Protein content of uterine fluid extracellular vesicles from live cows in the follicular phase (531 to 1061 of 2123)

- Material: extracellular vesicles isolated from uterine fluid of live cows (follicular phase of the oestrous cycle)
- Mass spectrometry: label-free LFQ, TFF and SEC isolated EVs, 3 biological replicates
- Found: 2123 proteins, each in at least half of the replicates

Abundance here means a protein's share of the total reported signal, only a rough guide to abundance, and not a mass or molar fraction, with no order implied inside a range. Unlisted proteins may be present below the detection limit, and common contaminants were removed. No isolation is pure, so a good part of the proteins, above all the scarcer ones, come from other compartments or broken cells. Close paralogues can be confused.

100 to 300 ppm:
- A0A0A0MPA0
- A0A3Q1M4X8
- A0A3Q1MDS4
- A0A3Q1MKY2
- A0A3Q1MN61
- A0A3Q1MQ92
- Alpha-1B-glycoprotein (A1BG)
- Abl interactor 1 (ABI1)
- Acetyl-CoA acetyltransferase 2 (ACAT2)
- Alpha-actinin-1 (ACTN1)
- Actin related protein 1A (ACTR1A)
- Disintegrin and metalloproteinase domain-containing protein 10 (ADAM10)
- Alcohol dehydrogenase class-3 (ADH5)
- Adiponectin (ADIPOQ)
- AHCYL1 protein (AHCYL1)
- Activator of 90 kDa heat shock protein ATPase homolog 1 (AHSA1)
- Aminoacyl tRNA synthetase complex interacting multifunctional protein 1 (AIMP1)
- Aminoacyl tRNA synthase complex-interacting multifunctional protein 2 (AIMP2)
- Aldo-keto reductase family 7 member A2 (AKR7A2)
- RAC-alpha serine/threonine-protein kinase (AKT1)
- Aldehyde dehydrogenase 1A1 (ALDH1A1)
- Aldehyde dehydrogenase (ALDH3A2)
- 4-trimethylaminobutyraldehyde dehydrogenase (ALDH9A1)
- Protein AMBP (AMBP)
- Annexin A6 (ANXA6)
- Annexin A8 (ANXA8)
- AP complex subunit beta (AP1B1)
- AP-1 complex subunit mu-2 (AP1M2)
- AP-2 complex subunit alpha (AP2A1)
- AP-2 complex subunit mu (AP2M1)
- AP-2 complex subunit sigma (AP2S1)
- Adipocyte plasma membrane-associated protein (APMAP)
- Apolipoprotein C-II (APOC2)
- Apolipoprotein D (APOD)
- Apolipoprotein E (APOE)
- Beta-2-glycoprotein 1 (APOH)
- ApoN protein (APON)
- Aquaporin-5 (AQP5)
- Coatomer subunit delta (ARCN1)
- Rho GTPase activating protein 1 (ARHGAP1)
- Rho GDP-dissociation inhibitor 2 (ARHGDIB)
- PRA1 family protein 3 (ARL6IP5)
- Actin-related protein 2/3 complex subunit 1B (ARPC1B)
- Actin-related protein 2/3 complex subunit 2 (ARPC2)
- Actin-related protein 2/3 complex subunit 3 (ARPC3)
- Actin-related protein 2/3 complex subunit 4 (ARPC4)
- Actin-related protein 2/3 complex subunit 5 (ARPC5)
- Isoaspartyl peptidase/L-asparaginase (ASRGL1)
- Argininosuccinate synthase (ASS1)
- Bifunctional purine biosynthesis protein ATIC (ATIC)
- ATL3 protein (ATL3)
- Polyamine-transporting ATPase 13A3 (ATP13A3)
- Calcium-transporting ATPase (ATP2A3)
- Plasma membrane calcium-transporting ATPase 4 (ATP2B4)
- V-type proton ATPase catalytic subunit A (ATP6V1A)
- V-type proton ATPase subunit B, brain isoform (ATP6V1B2)
- Phospholipid-transporting ATPase (ATP8B1)
- BAR/IMD domain-containing adapter protein 2-like 1 (BAIAP2L1)
- Apoptosis regulator BAX (BAX)
- Basal cell adhesion molecule (BCAM)
- Biliverdin reductase A (BLVRA)
- BoLA-DR-alpha (BoLA-DRA)
- Basigin (BSG)
- Basic leucine zipper and W2 domains 1 (BZW1)
- eIF5-mimic protein 1 (BZW2)
- Complement C1r subcomponent (C1R)
- Chromosome 23 C6orf132 homolog (C23H6orf132)
- Complement component C8 beta chain (C8B)
- Carbonic anhydrase 1 (CA1)
- Carbonic anhydrase 2 (CA2)
- Calcium-binding protein 39 (CAB39)
- Calcyclin-binding protein (CACYBP)
- Cullin-associated NEDD8-dissociated protein 1 (CAND1)
- Calpain-2 catalytic subunit (CAPN2)
- Calpain-6 (CAPN6)
- CCM2 scaffold protein (CCM2)
- T-complex protein 1 subunit gamma (CCT3)
- T-complex protein 1 subunit eta (CCT7)
- Monocyte differentiation antigen CD14 (CD14)
- CD151 antigen (CD151)
- CD2 associated protein (CD2AP)
- CD58 molecule (CD58)
- CD81 antigen (CD81)
- CD99 molecule (CD99)
- Hsp90 co-chaperone Cdc37 (CDC37)
- Cell division cycle 5-like protein (CDC5L)
- Cadherin-1 (CDH1)
- Cystic fibrosis transmembrane conductance regulator (CFTR)
- Charged multivesicular body protein 1A (CHMP1A)
- Charged multivesicular body protein 1b (CHMP1B)
- Charged multivesicular body protein 3 (CHMP3)
- Calcium and integrin-binding protein 1 (CIB1)
- Citron Rho-interacting kinase (CIT)
- Cytoskeleton associated protein 4 (CKAP4)
- Creatine kinase U-type, mitochondrial (CKMT1)
- Chloride intracellular channel protein 5 (CLIC5)
- Chloride intracellular channel protein (CLIC6)
- Clathrin light chain B (CLTB)
- Carboxymethylenebutenolidase homolog (CMBL)
- CKLF like MARVEL transmembrane domain containing 6 (CMTM6)
- Cordon-bleu WH2 repeat protein (COBL)
- Collagen type III alpha 1 chain (COL3A1)
- Collagen alpha-1(IV) chain (COL4A1)
- Collagen alpha-2(IV) chain (COL4A2)
- Collagen alpha-1(VI) chain (COL6A1)
- Coatomer subunit epsilon (COPE)
- Coatomer subunit zeta-1 (COPZ1)
- Coronin (CORO1B)
- Coactosin-like protein (COTL1)
- ferroxidase (CP)
- Copine-1 (CPNE1)
- Copine-3 (CPNE3)
- Cysteine-rich protein 1 (CRIP1)
- Cysteine-rich protein 2 (CRIP2)
- Pentraxin family member (CRP)
- Alpha-crystallin B chain (CRYAB)
- Cold shock domain containing E1 (CSDE1)
- Kappa-casein (CSN3)
- Casein kinase I isoform gamma-1 (CSNK1G1)
- Cystatin E/M (CST6)
- C-terminal-binding protein 2 (CTBP2)
- Catenin alpha-2 (CTNNA2)
- Cathepsin B (CTSB)
- Cathepsin D (CTSD)
- Protein CutA (CUTA)
- Coxsackievirus and adenovirus receptor homolog (CXADR)
- Cytochrome b5 (CYB5A)
- NADH-cytochrome b5 reductase 3 (CYB5R3)
- 24-hydroxycholesterol 7-alpha-hydroxylase (CYP39A1)
- Cysteine-rich and transmembrane domain-containing protein 1 (CYSTM1)
- Aspartate--tRNA ligase, cytoplasmic (DARS1)
- Drebrin-like protein (DBNL)
- Decorin (DCN)
- Dynactin subunit 2 (DCTN2)
- Putative hydrolase DDAH2 (DDAH2)
- Dolichyl-diphosphooligosaccharide--protein glycosyltransferase 48 kDa subunit (DDOST)
- ATP-dependent RNA helicase DDX1 (DDX1)
- RNA helicase (DDX17)
- RNA helicase (DDX3X)
- ATP-dependent RNA helicase DHX15 (DHX15)
- Diaphanous related formin 1 (DIAPH1)
- Disks large homolog 1 (DLG1)
- DnaJ homolog subfamily A member 1 (DNAJA1)
- DnaJ homolog subfamily A member 2 (DNAJA2)
- DnaJ homolog subfamily C member 5 (DNAJC5)
- Deoxyribonuclease-1-like 1 (DNASE1L1)
- Dynamin-2 (DNM2)
- Dihydropyrimidinase-related protein 2 (DPYSL2)
- Dynein light intermediate chain (DYNC1LI2)
- E1BMW9
- Elongation factor 1-beta (EEF1B)
- Elongation factor 1-delta (EEF1D)
- Eukaryotic translation elongation factor 1 epsilon-1 (EEF1E1)
- EF-hand domain-containing protein D2 (EFHD2)
- EH domain containing 3 (EHD3)
- Eukaryotic translation initiation factor 2 subunit 2 (EIF2S2)
- Eukaryotic translation initiation factor 2 subunit 3 (EIF2S3)
- Eukaryotic translation initiation factor 3 subunit A (EIF3A)
- Eukaryotic translation initiation factor 3 subunit C (EIF3C)
- Eukaryotic translation initiation factor 3 subunit F (EIF3F)
- Eukaryotic translation initiation factor 3 subunit G (EIF3G)
- Eukaryotic translation initiation factor 3 subunit H (EIF3H)
- Eukaryotic translation initiation factor 3 subunit I (EIF3I)
- Eukaryotic translation initiation factor 3 subunit K (EIF3K)
- Eukaryotic translation initiation factor 3 subunit L (EIF3L)
- Eukaryotic initiation factor 4A-II (EIF4A2)
- Eukaryotic translation initiation factor 4E (EIF4E)
- Elongin-C (ELOC)
- EMAP like 4 (EML4)
- Protein 4.1 (EPB41L3)
- Epiplakin 1 (EPPK1)
- Bifunctional glutamate/proline--tRNA ligase (EPRS1)
- Endoplasmic reticulum-Golgi intermediate compartment protein (ERGIC1)
- Erlin-2 (ERLIN2)
- Endoplasmic reticulum resident protein 44 (ERP44)
- Eukaryotic peptide chain release factor subunit 1 (ETF1)
- Envoplakin (EVPL)
- F1MER7
- F1MFX8
- F1MMB0
- Ig-like domain-containing protein (F1MPL6)
- F1N610
- Fatty acid-binding protein, heart (FABP3)
- IgG receptor FcRn large subunit p51 (FCGRT)
- Farnesyl pyrophosphate synthase (FDPS)
- Peptidyl-prolyl cis-trans isomerase FKBP1A (FKBP1A)
- Fragile X messenger ribonucleoprotein 1 (FMR1)
- Ras GTPase-activating protein-binding protein 1 (G3BP1)
- G3N3N1
- G3X6I0
- Ig-like domain-containing protein (G5E604)
- Cyclin-G-associated kinase (GAK)
- Galactokinase (GALK1)
- Glycine--tRNA ligase (GARS1)
- Glutamate--cysteine ligase (GCLC)
- Glutamine--fructose-6-phosphate aminotransferase [isomerizing] 1 (GFPT1)
- Glyoxalase domain-containing protein 4 (GLOD4)
- Glutaredoxin-1 (GLRX)
- Glutaredoxin-3 (GLRX3)
- Glycolipid transfer protein (GLTP)
- GMP synthase [glutamine-hydrolyzing] (GMPS)
- Guanine nucleotide-binding protein G(i) subunit alpha-1 (GNAI1)
- Golgi membrane protein 1 (GOLM1)
- Glycoprotein 2 (GP2)
- Glycerol-3-phosphate dehydrogenase [NAD(+)] (GPD1L)
- Gephyrin (GPHN)
- Glucose-6-phosphate isomerase (GPI)
- Glutathione peroxidase 1 (GPX1)
- Glutathione S-transferase A1 (GSTA1/GSTA2)
- Glutathione S-transferase Mu 1 (GSTM1)
- Glycogen [starch] synthase, muscle (GYS1)
- H1.10 linker histone (H1-10)
- Hydroxymethylglutaryl-CoA synthase (HMGCS1)
- Heterogeneous nuclear ribonucleoprotein A3 (HNRNPA3)
- Heterogeneous nuclear ribonucleoprotein A/B (HNRNPAB)
- Heterogeneous nuclear ribonucleoprotein F (HNRNPF)
- Heteroous nuclear ribonucleoprotein H1 (HNRNPH1)
- Heterogeneous nuclear ribonucleoprotein M (HNRNPM)
- Heterogeneous nuclear ribonucleoprotein U-like protein 2 (HNRNPUL2)
- Haptoglobin (HP)
- small monomeric GTPase (HRAS)
- Hyaluronidase-2 (HYAL2)
- Hypoxia up-regulated protein 1 (HYOU1)
- Isoleucine--tRNA ligase, cytoplasmic (IARS1)
- ICOS ligand (ICOSLG)
- Interleukin enhancer-binding factor 2 (ILF2)
- Interleukin enhancer binding factor 3 (ILF3)
- Importin 7 (IPO7)
- Importin 8 (IPO8)
- IQ motif containing GTPase activating protein 2 (IQGAP2)
- Integrin alpha-2 (ITGA2)
- Integrin alpha-6 (ITGA6)
- Integrin alpha-V (ITGAV)
- Integrin beta (ITGB3)
- Integrin beta (ITGB4)
- Lysine--tRNA ligase (KARS1)
- KH domain-containing, RNA-binding, signal transduction-associated protein 1 (KHDRBS1)
- KIAA1217 (KIAA1217)
- Krev interaction trapped protein 1 (KRIT1)
- Keratin 18 (KRT18)
- Kinectin 1 (KTN1)
- Lysosome-associated membrane glycoprotein 1 (LAMP1)
- Cytosol aminopeptidase (LAP3)
- LIM and SH3 domain protein 1 (LASP1)
- Lymphocyte cytosolic protein 1 (LCP1)
- LIM domain and actin binding 1 (LIMA1)
- Lectin, mannose binding 1 (LMAN1)
- LMAN2 protein (LMAN2)
- Intercellular adhesion molecule N-terminal domain-containing protein (LOC132342121)
- Pregnancy zone protein (LOC506828)
- Multidrug resistance-associated protein 4 (LOC515333)
- Leucine-rich repeat-containing protein 59 (LRRC59)
- Leukotriene A-4 hydrolase (LTA4H)
- Lumican (LUM)
- palmitoyl-protein hydrolase (LYPLA2)
- Leucine zipper transcription factor-like protein 1 (LZTFL1)
- Cation-dependent mannose-6-phosphate receptor (M6PR)
- Protein MAL2 (MAL2)
- non-specific serine/threonine protein kinase (MAP4K4)
- Mitogen-activated protein kinase 1 (MAPK1)
- Mitogen-activated protein kinase (MAPK3)
- Microtubule-associated protein RP/EB family member 1 (MAPRE1)
- Myristoylated alanine-rich C-kinase substrate (MARCKS)
- MARCKS-related protein (MARCKSL1)
- Matrin-3 (MATR3)
- Lactadherin (MFGE8)
- Neprilysin (MME)
- MMS19 nucleotide excision repair protein homolog (MMS19)
- Protein MON2 homolog (MON2)
- S-methyl-5'-thioadenosine phosphorylase (MTAP)
- C-1-tetrahydrofolate synthase, cytoplasmic (MTHFD1)
- E3 ubiquitin-protein ligase MYCBP2 (MYCBP2)
- Unconventional myosin-Ia (MYO1A)
- Asparagine--tRNA ligase, cytoplasmic (NARS)
- Nck-associated protein 1 (NCKAP1)
- Nucleolin (NCL)
- Nicastrin (NCSTN)
- Protein NDRG2 (NDRG2)
- NmrA-like family domain-containing protein 1 (NMRAL1)
- NPC1 protein (NPC1)
- Neuroplastin (NPTN)
- NAD(P)H dehydrogenase [quinone] 1 (NQO1)
- small monomeric GTPase (NRAS)
- Nuclear migration protein nudC (NUDC)
- Nuclear transport factor 2 (NUTF2)
- Occludin (OCLN)
- Protein O-GlcNAcase (OGA)
- Obg-like ATPase 1 (OLA1)
- Alpha-1-acid glycoprotein (ORM1)
- Serine/threonine-protein kinase OSR1 (OXSR1)
- Protein disulfide-isomerase (P4HB)
- Polyadenylate-binding protein 1 (PABPC1)
- Protein kinase C and casein kinase substrate in neurons 2 (PACSIN2)
- Platelet-activating factor acetylhydrolase IB subunit beta (PAFAH1B1)
- Platelet-activating factor acetylhydrolase IB subunit alpha2 (PAFAH1B2P68402)
- Platelet-activating factor acetylhydrolase IB subunit alpha1 (PAFAH1B3)
- Bifunctional phosphoribosylaminoimidazole carboxylase/phosphoribosylaminoimidazole succinocarboxamide synthetase (PAICS)
- non-specific serine/threonine protein kinase (PAK2)
- Protein PALS1 (PALS1)
- Poly [ADP-ribose] polymerase 1 (PARP1)
- Poly(ADP-ribose) polymerase family member 4 (PARP4)
- Protein disulfide-isomerase A6 (PDIA6)
- Na(+)/H(+) exchange regulatory cofactor NHE-RF3 (PDZK1)
- Phosphatidylethanolamine-binding protein 1 (PEBP1)
- Profilin-2 (PFN2)
- 6-phosphogluconolactonase (PGLS)
- Phosphatidylinositol transfer protein alpha isoform (PITPNA)
- Phosphatidylinositol transfer protein beta isoform (PITPNB)
- Urokinase plasminogen activator surface receptor (PLAUR)
- Phosphoinositide phospholipase C (PLCH1)
- Plasminogen (PLG)
- Paraoxonase (PON1)
- Inorganic pyrophosphatase (PPA1)
- Peptidyl-prolyl cis-trans isomerase B (PPIB)
- Serine/threonine-protein phosphatase PP1-alpha catalytic subunit (PPP1CA)
- Serine/threonine-protein phosphatase 2A catalytic subunit alpha isoform (PPP2CA/PPP2CB)
- Serine/threonine-protein phosphatase 2A 55 kDa regulatory subunit B (PPP2R2A)
- cAMP-dependent protein kinase catalytic subunit alpha (PRKACA)
- Protein kinase C delta type (PRKCD)
- Protein kinase C eta type (PRKCH)
- Prostamide/prostaglandin F synthase (PRXL2B)
- Proteasome subunit alpha type-2 (PSMA2)
- Proteasome subunit alpha type-3 (PSMA3)
- Proteasome subunit alpha type-4 (PSMA4)
- Proteasome subunit alpha type-7 (PSMA7)
- Proteasome subunit beta type-1 (PSMB1)
- Proteasome subunit beta type-10 (PSMB10)
- Proteasome subunit beta type-2 (PSMB2)
- Proteasome subunit beta type-3 (PSMB3)
- Proteasome subunit beta type-4 (PSMB4)
- Proteasome subunit beta type-6 (PSMB6)
- 26S proteasome regulatory subunit 7 (PSMC2)
- Proteasome 26S subunit, ATPase 3 (PSMC3)
- 26S proteasome regulatory subunit 6B (PSMC4)
- 26S proteasome regulatory subunit 8 (PSMC5)
- 26S proteasome regulatory subunit 10B (PSMC6)
- 26S proteasome non-ATPase regulatory subunit 1 (PSMD1)
- 26S proteasome non-ATPase regulatory subunit 11 (PSMD11)
- 26S proteasome non-ATPase regulatory subunit 12 (PSMD12)
- 26S proteasome non-ATPase regulatory subunit 14 (PSMD14)
- 26S proteasome non-ATPase regulatory subunit 3 (PSMD3)
- 26S proteasome non-ATPase regulatory subunit 7 (PSMD7)
- Proteasome activator subunit 3 (PSME3)
- Phosphoserine phosphatase (PSPH)
- Polypyrimidine tract-binding protein 1 (PTBP1)
- Prostaglandin reductase 2 (PTGR2)
- Inactive tyrosine-protein kinase 7 (PTK7)
- Prothymosin alpha (PTMA)
- Protein HP-20 homolog (Q2KIT0)
- Protein HP-25 homolog 2 (Q2KIU3)
- Protein HP-25 homolog 1 (Q2KIX7)
- Glutamine--tRNA ligase (QARS1)
- Sulfhydryl oxidase (QSOX1)
- Ras-related protein Rab-13 (RAB13)
- Ras-related protein Rab-14 (RAB14)
- Ras-related protein Rab-1B (RAB1B)
- Ras-related protein Rab-21 (RAB21)
- Ras-related protein Rab-25 (RAB25)
- RAB2A, member RAS onco family (RAB2A)
- RAB5B, member RAS onco family (RAB5B)
- Arginine--tRNA ligase, cytoplasmic (RARS1)
- Histone-binding protein RBBP7 (RBBP7)
- Retinol-binding protein 1 (RBP1)
- Protein RCC2 (RCC2)
- NADP-retinol dehydrogenase (RDH11)
- Receptor expression-enhancing protein 5 (REEP5)
- Rho-related GTP-binding protein RhoB (RHOB)
- 2-iminobutanoate/2-iminopropanoate deaminase (RIDA)
- RNA helicase (RIGI)
- Protein XRP2 (RP2)
- Large ribosomal subunit protein P2 (RPLP2)
- Dolichyl-diphosphooligosaccharide--protein glycosyltransferase subunit 2 (RPN2)
- Small ribosomal subunit protein uS14 (RPS29)
- non-specific serine/threonine protein kinase (RPS6KA1)
- Ribosome-binding protein 1 (RRBP1)
- Ribonucleoside-diphosphate reductase (RRM1)
- Ras suppressor protein 1 (RSU1)
- RNA-splicing ligase RtcB homolog (RTCB)
- Reticulon-3 (RTN3)
- Reticulon (RTN4)
- RNA transcription, translation and transport factor protein (RTRAF)
- RuvB-like helicase (RUVBL1)
- RuvB-like 2 (RUVBL2)
- Protein S100-A14 (S100A14)
- Protein S100-A16 (S100A16)
- Protein S100-A8 (S100A8)
- Protein S100-A9 (S100A9)
- Serum amyloid A protein (SAA1)
- Serum amyloid A-4 protein (SAA4)
- Small COPII coat GTPase SAR1A (SAR1A/SAR1B)
- Secretory carrier-associated membrane protein (SCAMP2)
- Scinderin (SCIN)
- Protein SEC13 homolog (SEC13)
- Vesicle-trafficking protein SEC22b (SEC22B)
- Protein transport protein Sec23A (SEC23A)
- Protein transport protein Sec23B (SEC23B)
- Protein transport protein Sec31A (SEC31A)
- Septin-1 (SEPTIN1)
- Septin-11 (SEPTIN11)
- Septin-2 (SEPTIN2)
- Septin 9 (SEPTIN9)
- SERPINE1 mRNA binding protein 1 (SERBP1)
- Serpin A3-4 (SERPINA3-4/SERPINA3-3)
- Serpin B6 (SERPINB6)
- Alpha-2-antiplasmin (SERPINF2)
- Serpin H1 (SERPINH1)
- SH3 domain-binding glutamic acid-rich-like protein 3 (SH3BGRL3)
- S-phase kinase-associated protein 1 (SKP1)
- Solute carrier family 12 member 2 (SLC12A2)
- Sodium/nucleoside cotransporter (SLC28A3)
- Anion exchange protein (SLC4A1)
- non-specific serine/threonine protein kinase (SLK)
- Spermine synthase (SMS)
- Staphylococcal nuclease domain-containing protein 1 (SND1)
- Small nuclear ribonucleoprotein Sm D3 (SNRPD3)
- Sorting nexin (SNX18)
- Superoxide dismutase [Cu-Zn] (SOD1)
- Spectrin alpha chain, non-erythrocytic 1 (SPTAN1)
- Spectrin beta chain (SPTBN1)
- Spectrin beta chain (SPTBN2)
- Sorcin (SRI)
- Serine/arginine-rich splicing factor 3 (SRSF3)
- Serine/arginine-rich splicing factor 7 (SRSF7)
- Heat shock 70kD protein binding protein (ST13)
- Suppressor of tumorigenicity 14 protein homolog (ST14)
- Stress-induced-phosphoprotein 1 (STIP1)
- Serine/threonine-protein kinase 10 (STK10)
- Sulfotransferase 1A1 (SULT1A1)
- Surfeit locus protein 4 (SURF4)
- Switch-associated protein 70 (SWAP70)
- Synaptotagmin binding cytoplasmic RNA interacting protein (SYNCRIP)
- Synaptogyrin-2 (SYNGR2)
- Transaldolase (TALDO1)
- TRPM8 channel-associated factor 2 (TCAF2)
- Elongin-B (TCEB2)
- Very-long-chain enoyl-CoA reductase (TECR)
- Testin (TES)
- Trefoil factor 3 (TFF3)
- TFG protein (TFG)
- TIP41-like protein (TIPRL)
- Talin 1 (TLN1)
- RNP24 (TMED2)
- Transmembrane emp24 protein transport domain containing 3 (TMED3)
- Transmembrane p24 trafficking protein 4 (TMED4)
- Transmembrane emp24 domain-containing protein 7 (TMED7)
- Transmembrane emp24 domain-containing protein 9 (TMED9)
- Cell cycle control protein 50A (TMEM30A)
- Tenascin (TNC)
- Transportin-1 (TNPO1)
- Target of myb1 membrane trafficking protein (TOM1)
- Target of myb1 like 1 membrane trafficking protein (TOM1L1)
- DNA topoisomerase 2 (TOP2B)
- Tropomyosin alpha-4 chain (TPM4)
- Thiopurine S-methyltransferase (TPMT)
- Tripeptidyl-peptidase 1 (TPP1)
- Tubulin polymerization-promoting protein family member 3 (TPPP3)
- Transformer-2 protein homolog beta (TRA2B)
- E3 ubiquitin/ISG15 ligase TRIM25 (TRIM25)
- TSG101 protein (TSG101)
- Tetraspanin-13 (TSPAN13)
- Tetraspanin (TSPAN14)
- Tubulin alpha chain (TUBA1A)
- Tubulin alpha-4A chain (TUBA4A)
- Tubulin beta-3 chain (TUBB3)
- Tubulin beta-4A chain (TUBB4A)
- Tubulin beta-6 chain (TUBB6)
- Twinfilin-1 (TWF1)
- Thioredoxin domain-containing protein 5 (TXNDC5)
- Ubiquitin-ribosomal protein eL40 fusion protein (UBA52)
- Ubiquitin-conjugating enzyme E2 D3 (UBE2D3/UBE2D2)
- Ubiquitin-conjugating enzyme E2 L3 (UBE2L3)
- Ubiquitin-conjugating enzyme E2 variant 1 (UBE2V1)
- UDP-glucuronosyltransferase (UGT1A6)
- Uridine 5'-monophosphate synthase (UMPS)
- UNC5C-like protein (UNC5CL)
- Uroplakin-1b (UPK1B)
- General vesicular transport factor p115 (USO1)
- Vesicle-associated membrane protein 3 (VAMP3)
- Vesicle-associated membrane protein 8 (VAMP8)
- Valine--tRNA ligase (VARS1)
- Vasodilator-stimulated phosphoprotein (VASP)
- Vinculin (VCL)
- Non-selective voltage-gated ion channel VDAC2 (VDAC2)
- Vacuolar protein-sorting-associated protein 25 (VPS25)
- Vacuolar protein sorting-associated protein 35 (VPS35)
- Vacuolar protein sorting-associated protein 4B (VPS4B)
- Vacuolar protein sorting-associated protein VTA1 homolog (VTA1)
- Tryptophan--tRNA ligase, cytoplasmic (WARS1)
- Exportin-1 (XPO1)
- Y-box-binding protein 1 (YBX1)
- Protein YIF1 (YIF1B)
- Synaptobrevin homolog YKT6 (YKT6)

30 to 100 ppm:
- A0A3Q1LNF8
- Alanine--tRNA ligase (AARS1)
- Adenylate kinase isoenzyme 1 (AK1)
- Calcium-transporting ATPase (ATP2A2)
- CD48 molecule (CD48)
- Claudin (CLDN6)
- Calponin-2 (CNN2)
- Early endosome antigen 1 (EEA1)
- 116 kDa U5 small nuclear ribonucleoprotein component (EFTUD2)
- EH domain containing 4 (EHD4)
- Eukaryotic translation initiation factor 2 subunit 1 (EIF2S1)
- Flotillin-2 (FLOT2)
- RNA-binding protein FXR1 (FXR1)
- Glypican-1 (GPC1)
- G1 to S phase transition 1 (GSPT1)
- Heteroous nuclear ribonucleoprotein L (HNRNPL)
- Kinesin-like protein (KIF5B)
- Gamma-soluble NSF attachment protein (NAPG)
- Bucentaur-2 (p97bcnt2)
- Programmed cell death protein 6 (PDCD6)
- Cytosolic phospholipase A2 (PLA2G4A)
- Plexin-B2 (PLXNB2)
- Podocalyxin (PODXL)
- Peptidyl-prolyl cis-trans isomerase D (PPID)
- 26S proteasome regulatory subunit 4 (PSMC1)
- Prostaglandin F2 receptor negative regulator (PTGFRN)
- Ras-related protein Rab-18 (RAB18)
- Ras-related C3 botulinum toxin substrate 2 (RAC2)
- Septin-8 (SEPTIN8)
- Small nuclear ribonucleoprotein Sm D2 (SNRPD2)
- Serine/arginine-rich splicing factor 10 (SRSF10)
- Translocon-associated protein subunit delta (SSR4)
- Serine/threonine-protein kinase 25 (STK25)
- MGC151592 protein (STUM)
- Thioredoxin-like protein 1 (TXNL1)
- Ubiquitin-conjugating enzyme E2 K (UBE2K)
- Ubiquitin-fold modifier-conjugating enzyme 1 (UFC1)
- Ubiquitin carboxyl-terminal hydrolase (USP5)
- Vacuolar protein sorting-associated protein 29 (VPS29)